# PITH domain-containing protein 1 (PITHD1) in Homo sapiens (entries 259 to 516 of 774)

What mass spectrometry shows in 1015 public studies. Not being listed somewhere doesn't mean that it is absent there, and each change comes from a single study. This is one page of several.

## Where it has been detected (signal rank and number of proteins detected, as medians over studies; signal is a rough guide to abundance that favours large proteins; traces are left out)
- PC-3 and PC-3M cells	no. 1400 of 2600 (1 study)
- cardiac fibroblasts	no. 1800 of 3900 (1 study)
- iPSC-derived astrocytes	no. 2300 of 6900 (3 studies, 2000 to 3000)
- HGEK-16 gingival keratinocytes (Homo sapiens with Aggregatibacter actinomycetemcomitans)	no. 1600 of 3300 (1 study)
- CD4+ T cells	no. 2500 of 7700 (3 studies, 1300 to 4500)
- placental villi (Homo sapiens with Zika virus)	no. 1600 of 3200 (1 study)
- placental villi	no. 1600 of 3200 (1 study)
- jejunal enterocytes	no. 2200 of 6200 (1 study)
- glioma stem cells	no. 2600 of 8500 (2 studies, 1900 to 3400)
- MAST109 cells	no. 2700 of 8700 (1 study)
- ovarian tumor	no. 2500 of 7300 (3 studies, 2200 to 4700)
- H1792 cells	no. 1600 of 2900 (1 study)
- RKO cells	no. 2200 of 5600 (8 studies, middle half 1800 to 2500)
- gingival crevicular fluid (Homo sapiens with microbial community)	no. 1400 of 2500 (1 study)
- KCNR cells	no. 2700 of 8700 (1 study)
- OVSAHO cells	no. 2100 of 5000 (1 study)
- peripheral blood AML blasts	no. 2200 of 5500 (1 study)
- Panc-1 cells	no. 2400 of 6600 (5 studies, 2200 to 2900)
- PC-3 cells	no. 2400 of 6600 (8 studies, middle half 2200 to 2600)
- SD-1 cells	no. 2200 of 5700 (1 study)
- gingival fibroblasts (Homo sapiens with Human alphaherpesvirus 1)	no. 2100 of 5200 (1 study)
- SUP-T1 cells	no. 1600 of 3100 (1 study)
- WaGa cells (Homo sapiens with Merkel cell polyomavirus)	no. 1900 of 4200 (1 study)
- HSB-2 cells	no. 1700 of 3300 (1 study)
- AC16 cells	no. 2400 of 6500 (2 studies)
- neuroepithelial stem cells	no. 1700 of 3200 (1 study)
- pluripotent stem cells	no. 2200 of 5600 (1 study)
- brain organoids (Homo sapiens with Oropouche virus)	no. 2100 of 5200 (1 study)
- transplanted colon organoids	no. 2000 of 4700 (1 study)
- heart	no. 1900 of 4200 (3 studies, 1800 to 2400)
- Expi293F cells	no. 1700 of 3400 (1 study)
- tumor pericytes	no. 2200 of 5600 (1 study)
- JeKo-1 cells	no. 2200 of 5500 (1 study)
- MOLT-4 cells	no. 2200 of 5600 (2 studies, 1400 to 3000)
- pancreatic neuroendocrine neoplasm	no. 2500 of 7000 (1 study)
- PL-21 cells	no. 2300 of 5700 (1 study)
- umbilical vein endothelial cells	no. 2300 of 5900 (3 studies, 1400 to 4000)
- WPMY-1 cells	no. 1700 of 3100 (1 study)
- small airway	no. 1500 of 2600 (1 study)
- peripheral blood leukemia cells	no. 2200 of 5600 (3 studies, 2100 to 2300)
- KG-1 cells	no. 2300 of 6000 (1 study)
- thymus	no. 1700 of 3100 (1 study)
- synovial membrane	no. 2500 of 7000 (1 study)
- HFF-1 cells	no. 2400 of 6500 (2 studies, 1100 to 3700)
- NALM-6 cells	no. 2700 of 8100 (1 study)
- adipose tissue mast cells	no. 1600 of 3000 (1 study)
- HUVEC-CS cells	no. 2300 of 5900 (1 study)
- frontal lobe	no. 1600 of 3000 (1 study)
- visceral adipose tissue	no. 1500 of 2500 (1 study)
- enteroids	no. 2400 of 6300 (1 study)
- CCRF-CEM cells	no. 1800 of 3600 (1 study)
- BEAS-2B cells	no. 2200 of 5200 (2 studies, 1600 to 2800)
- neural progenitor cells	no. 2600 of 7300 (3 studies, 1200 to 4100)
- HEK293A cells	no. 2000 of 4400 (1 study)
- right atrium	no. 2200 of 5200 (2 studies, 2100 to 2400)
- MUTZ-3 cells	no. 2000 of 4200 (1 study)
- Purkinje cells	no. 1800 of 3400 (1 study)
- colon	no. 2000 of 4300 (6 studies, 1100 to 2700)
- CD4+CCR6+ T cells	no. 2200 of 5000 (1 study)
- endothelial colony forming cells	no. 2800 of 8300 (1 study)
- metastatic pancreatic ductal adenocarcinoma tumor	no. 2600 of 7000 (1 study)
- kidney tubular epithelial cells	no. 2900 of 9200 (1 study)
- RC-K8 cells	no. 2700 of 7800 (1 study)
- breast tumor	no. 2000 of 4400 (6 studies, 1600 to 3200)
- RS4;11 cells	no. 2300 of 5800 (1 study)
- peripheral blood mononuclear cells	no. 2400 of 6100 (4 studies, 1900 to 3000)
- olfactory mucosa	no. 1800 of 3300 (1 study)
- EGI-1 cells	no. 2300 of 5800 (1 study)
- meningioma	no. 1400 of 2100 (1 study)
- 22Rv1 cells	no. 2200 of 5100 (9 studies, middle half 1700 to 2800)
- intermediate monocytes	no. 2000 of 4100 (1 study)
- A431 cells	no. 2700 of 7900 (3 studies, 1900 to 4900)
- epithelium overlying fibroblastic foci	no. 1500 of 2500 (1 study)
- Mast97 cells	no. 2900 of 8700 (1 study)
- NLF cells	no. 1800 of 3600 (1 study)
- colon organoids	no. 2300 of 5400 (2 studies, 2100 to 2500)
- GAMG cells	no. 2600 of 7000 (2 studies)
- SH-SY5Y cells	no. 2700 of 7500 (13 studies, middle half 2400 to 3300)
- induced regulatory T cells	no. 1800 of 3500 (1 study)
- ERα-CALUX cells	no. 2100 of 4700 (1 study)
- embryoid bodies	no. 2700 of 7200 (1 study)
- CaOV3 cells	no. 2200 of 5000 (1 study)
- ECRF24 cells	no. 1800 of 3300 (1 study)
- retinal pigment epithelium	no. 2600 of 7100 (1 study)
- parietal cortex	no. 1900 of 3700 (1 study)
- vertebra bone marrow	no. 2300 of 5400 (1 study)
- SUM159PT cells	no. 2400 of 6000 (4 studies, 1900 to 3800)
- primary hepatocytes	no. 2300 of 5400 (2 studies, 2200 to 2400)
- HEK293T cells	no. 2400 of 5700 (34 studies, middle half 1900 to 3200)
- intestinal epithelial cell monolayers	no. 2300 of 5500 (1 study)
- ME-1 cells	no. 2400 of 5800 (1 study)
- colorectal tumor	no. 2200 of 5100 (4 studies, 1800 to 2600)
- SCC61 cells	no. 1800 of 3300 (1 study)
- THP-1 macrophages	no. 2300 of 5200 (4 studies, 1700 to 3300)
- low-grade serous ovarian cancer cells	no. 1900 of 3400 (1 study)
- T24 cells	no. 2800 of 7700 (2 studies, 2700 to 2900)
- MelJuSo cells	no. 2600 of 6700 (1 study)
- iPSC-derived cardiomyocytes	no. 2500 of 6400 (4 studies, 1300 to 4100)
- OV81.2 cells	no. 2700 of 7200 (1 study)
- left atrium	no. 2300 of 5300 (1 study)
- CD8+ T cell clones	no. 1700 of 2800 (1 study)
- kidney	no. 2000 of 3900 (5 studies, 1100 to 2700)
- LN-229 cells	no. 1700 of 2900 (1 study)
- hepatic progenitor cells	no. 1900 of 3400 (1 study)
- liver	no. 2300 of 4900 (14 studies, middle half 2000 to 2500)
- T2 cells	no. 2200 of 4700 (1 study)
- Flp-In T-REx 293 cells	no. 3000 of 8300 (1 study)
- T-REx-293 cells	no. 2700 of 7100 (2 studies, 2200 to 3200)
- NCI-H1975 cells	no. 2900 of 7900 (1 study)
- blood outgrowth endothelial cells	no. 3000 of 8300 (1 study)
- HT-1080 cells	no. 2300 of 5000 (5 studies, 1300 to 3400)
- oral squamous cell carcinoma	no. 2200 of 4600 (1 study)
- ovary	no. 2000 of 3600 (2 studies, 1600 to 2300)
- SW480 and SW620 cells	no. 2000 of 3700 (1 study)
- teratoma	no. 1900 of 3400 (1 study)
- neural stem cells	no. 3000 of 8400 (2 studies, 2800 to 3200)
- embryonic stem cells	no. 3000 of 8100 (4 studies, 2000 to 3400)
- esophagus	no. 2200 of 4600 (4 studies, 1200 to 2800)
- occipital cortex	no. 2000 of 3800 (1 study)
- JSQ-3 cells	no. 1900 of 3300 (1 study)
- Kasumi-1 cells	no. 2300 of 5000 (2 studies, 2100 to 2600)
- LNCaP cells	no. 2600 of 6300 (5 studies, 2400 to 5200)
- DU145 cells	no. 2600 of 6200 (2 studies, 2100 to 3100)
- A2780 cells	no. 2600 of 6100 (4 studies, 1500 to 2900)
- OE19 cells	no. 1900 of 3200 (1 study)
- urine	no. 1600 of 2300 (1 study)
- LS174T cells	no. 2300 of 4700 (2 studies, 1900 to 2600)
- colon mucosa	no. 2000 of 3700 (4 studies, 1900 to 2100)
- MOLM-13 cells	no. 2300 of 4800 (4 studies, 1400 to 3400)
- pancreatic duct-like organoids	no. 2400 of 5200 (2 studies, 2200 to 2600)
- HCT116 cells	no. 2600 of 6000 (24 studies, middle half 2000 to 2900)
- HL-60 cells	no. 2400 of 5400 (5 studies, 1200 to 3700)
- gastric cancer cell lines	no. 2900 of 7500 (1 study)
- BT40 cells	no. 2300 of 4600 (1 study)
- CHME3 cells	no. 2100 of 3800 (1 study)
- VL-17A cells	no. 2600 of 6100 (1 study)
- pancreatic cancer cell lines	no. 2000 of 3500 (1 study)
- B cells	no. 2200 of 4400 (2 studies, 1200 to 3300)
- skin mast cells	no. 1800 of 2900 (1 study)
- AGS cells	no. 2500 of 5300 (3 studies, 2200 to 2600)
- U937 cells	no. 2500 of 5400 (4 studies, 890 to 3100)
- aortic endothelial cells	no. 3100 of 8600 (1 study)
- MD55A3 cells	no. 3000 of 7700 (1 study)
- kidney cortex	no. 2700 of 6200 (1 study)
- foreskin fibroblasts	no. 2900 of 7200 (1 study)
- dermal fibroblasts	no. 2600 of 5700 (5 studies, 1500 to 3600)
- liver endothelial cells	no. 3100 of 8400 (1 study)
- esophageal epithelium	no. 1700 of 2500 (1 study)
- SW480 cells	no. 3000 of 7900 (5 studies, 2700 to 3400)
- C3A cells	no. 2000 of 3400 (1 study)
- CD8+ CAR-T cells	no. 2700 of 6400 (1 study)
- prostate cancer organoids	no. 2900 of 7100 (1 study)
- MV4-11 cells	no. 2800 of 6700 (5 studies, 2000 to 4300)
- iPSC-derived midbrain progenitor cells	no. 2800 of 6700 (1 study)
- HCT-15 cells	no. 2600 of 5900 (2 studies, 1800 to 3500)
- HPB-ALL cells	no. 2000 of 3200 (1 study)
- stem cell-derived cerebral organoids	no. 2600 of 5600 (1 study)
- cervical squamous cell carcinoma cells	no. 2700 of 6300 (1 study)
- colorectal adenoma	no. 2500 of 5200 (2 studies, 2400 to 2500)
- MCF-7 cells	no. 2800 of 6900 (15 studies, middle half 2500 to 3400)
- hTERT RPE-1 cells	no. 3000 of 7800 (2 studies, 2900 to 3200)
- BT-549 cells	no. 2900 of 7200 (2 studies, 1900 to 3900)
- SNU-387 cells	no. 2700 of 6300 (2 studies, 2100 to 3400)
- K029A cells	no. 2800 of 6600 (1 study)
- iPSC-derived astrocytes (Homo sapiens with JC polyomavirus)	no. 3000 of 7600 (1 study)
- dermal lymphatic endothelial cells	no. 2400 of 4600 (1 study)
- kidney tubules	no. 2400 of 5000 (1 study)
- brain endothelial cells	no. 3200 of 8500 (1 study)
- MDA-MB-231 cells	no. 2600 of 5700 (21 studies, middle half 2200 to 3500)
- CD4+ CAR-T cells	no. 2500 of 5100 (1 study)
- fibroblasts (Homo sapiens with human cytomegalovirus)	no. 2800 of 6600 (1 study)
- osteosarcoma cells	no. 2900 of 7100 (1 study)
- EBC-1 cells	no. 2500 of 5000 (2 studies, 2000 to 2900)
- cardiac endothelial cells	no. 3200 of 8400 (1 study)
- EOL-1 cells	no. 2700 of 5900 (1 study)
- A375 cells	no. 2700 of 6200 (10 studies, middle half 2700 to 3300)
- lung endothelial cells	no. 3200 of 8500 (1 study)
- intestinal organoid monolayers (Homo sapiens with microbial community)	no. 2800 of 6300 (1 study)
- MM.1S cells	no. 2600 of 5600 (8 studies, middle half 2200 to 2900)
- cultured cancer cells	no. 3200 of 8300 (1 study)
- Caki-1 cells	no. 2100 of 3400 (1 study)
- DLD-1 cells	no. 2700 of 5600 (6 studies, 2200 to 3700)
- chronic lymphocytic leukemia cells	no. 2200 of 3800 (3 studies, 1100 to 2900)
- activated CD4+ T cells	no. 2100 of 3400 (1 study)
- iPSC-derived macrophages	no. 2400 of 4500 (4 studies, 1700 to 3600)
- PeTa cells	no. 2200 of 3700 (1 study)
- WM239A cells	no. 3000 of 7200 (1 study)
- VCaP cells	no. 2800 of 6300 (2 studies, 2600 to 3100)
- Huh7 xenograft tumor (Homo sapiens with Mus musculus)	no. 2400 of 4400 (1 study)
- coronary artery smooth muscle cells	no. 2100 of 3400 (1 study)
- ES-2 cells	no. 2500 of 4800 (1 study)
- trophoblast stem cells	no. 2600 of 5200 (2 studies, 2500 to 2700)
- H226 cells	no. 2000 of 3100 (1 study)
- Mono-Mac-6 cells	no. 2800 of 6000 (1 study)
- bladder cancer cell lines	no. 2500 of 4900 (1 study)
- PLB-985 cells	no. 2800 of 5900 (1 study)
- motor cortex	no. 2000 of 3000 (1 study)
- RPTEC/TERT1 cells	no. 1900 of 2700 (1 study)
- kidney endothelial cells	no. 3300 of 8500 (1 study)
- Flp-In 293 cells	no. 3200 of 7700 (1 study)
- left ventricle	no. 2600 of 5000 (5 studies, 2000 to 3900)
- astrocytes	no. 2300 of 4000 (3 studies, 1500 to 3400)
- granulosa cells	no. 2700 of 5700 (1 study)
- Huh7 cells	no. 3200 of 7900 (6 studies, 1600 to 4000)
- trophectoderm-like cells	no. 3400 of 8600 (1 study)
- HUVEC	no. 3200 of 7500 (4 studies, 2000 to 4300)
- ML-2 cells	no. 2800 of 5800 (1 study)
- SKOV3-IP1 cells	no. 2900 of 6300 (1 study)
- AMO-1 cells	no. 2700 of 5300 (1 study)
- HEK293 Flp-In cells	no. 3400 of 8400 (1 study)
- liver spheroids	no. 2900 of 5900 (1 study)
- hepatocytes	no. 2400 of 4300 (2 studies, 2300 to 2600)
- COR-L24 cells	no. 3400 of 8500 (1 study)
- SET-2 cells	no. 2900 of 5900 (1 study)
- BxPC-3 cells	no. 2200 of 3300 (3 studies, 1600 to 2200)
- MO3.13 cells	no. 2100 of 3200 (1 study)
- MEG-01 cells	no. 3200 of 7300 (2 studies, 1900 to 4500)
- NCI-H292 cells	no. 2900 of 6000 (1 study)
- iPSC-derived neural cells	no. 3400 of 8300 (1 study)
- synovial fibroblasts	no. 2900 of 6000 (1 study)
- soleus muscle	no. 2600 of 4700 (2 studies, 1400 to 3800)
- KG-1a cells	no. 2900 of 6000 (1 study)
- LUHMES cells	no. 2600 of 4700 (2 studies, 2500 to 2600)
- Caco-2 cells	no. 2900 of 6000 (4 studies, 1600 to 3700)
- OCI-AML3 cells	no. 2700 of 5100 (2 studies, 2200 to 3200)
- CD34+ hematopoietic stem/progenitor cells	no. 3200 of 7000 (1 study)
- brown adipocytes	no. 2100 of 3100 (1 study)
- kidney organoids	no. 2400 of 3800 (2 studies, 2000 to 2700)
- liver metastasis	no. 3200 of 7000 (1 study)
- cancer-associated fibroblasts	no. 3100 of 6700 (2 studies, 2800 to 3500)
- HepG2 cells	no. 3300 of 7400 (12 studies, middle half 2800 to 3900)
- A549-ACE2 cells (Homo sapiens with Severe acute respiratory syndrome coronavirus 2)	no. 2900 of 5700 (3 studies, 2300 to 3500)
- OCI-Ly1 cells	no. 3400 of 7900 (1 study)
- mature monocyte-derived dendritic cells (Homo sapiens with human herpesvirus 1)	no. 2400 of 3800 (1 study)
- H4 neuroglioma cells	no. 2300 of 3500 (1 study)
- 2102Ep cells	no. 2200 of 3200 (1 study)
- T-ALL cells	no. 3400 of 7500 (1 study)
- MIA PaCa-2 cells	no. 3100 of 6400 (6 studies, 2400 to 4100)
- Huh7 cells (Homo sapiens with Severe acute respiratory syndrome coronavirus 2)	no. 3000 of 5900 (2 studies, 2900 to 3100)
- THP-1 cells (Homo sapiens with Semliki Forest virus)	no. 2700 of 4900 (1 study)
- colon cancer cells	no. 3100 of 6100 (1 study)
- liver sinusoidal endothelial cells	no. 3200 of 6800 (1 study)
- AML cells	no. 3000 of 6000 (3 studies, 1100 to 3200)
- NB4 cells	no. 2800 of 4900 (2 studies, 2000 to 3500)
- heart left ventricle	no. 3300 of 6800 (2 studies, 2700 to 3800)
- 3D bone model	no. 2300 of 3300 (1 study)
- QBI-293 cells	no. 3300 of 7000 (1 study)
- OVCAR-8 cells	no. 3200 of 6300 (2 studies, 2800 to 3500)
- Ewing sarcoma xenograft tumors (Homo sapiens with Mus musculus)	no. 3000 of 5600 (1 study)
- organotypic epidermis	no. 3300 of 6700 (1 study)
- cardiac organoids	no. 3200 of 6600 (1 study)
- SK-MEL-147 cells	no. 3600 of 8000 (1 study)
- ileum	no. 2400 of 3500 (1 study)
- osteoblasts	no. 3400 of 7100 (1 study)
- glioblastoma stem cells	no. 2400 of 3400 (1 study)
- dermal microvascular endothelial cells	no. 3300 of 6700 (2 studies, 2800 to 3800)
- bone marrow plasma cells	no. 2500 of 3900 (1 study)
- ovarian carcinoma	no. 2700 of 4400 (1 study)